**WDTC1 (Uncharacterized protein) in Gallus gallus [A0A3Q2UEB8]**

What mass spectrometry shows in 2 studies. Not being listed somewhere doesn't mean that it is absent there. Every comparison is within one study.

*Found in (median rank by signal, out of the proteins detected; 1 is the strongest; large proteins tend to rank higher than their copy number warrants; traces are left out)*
  DT40 cells [no. 4100 of 6100 (1 study)]
  chondrogenic micromass culture [no. 4100 of 5900 (1 study)]

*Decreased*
  chondrogenic micromass cultures from chicken embryonic limb bud chondroprogenitor cells; day 15 vs day 1 of chondrogenic culture: 1.9-fold (n=3)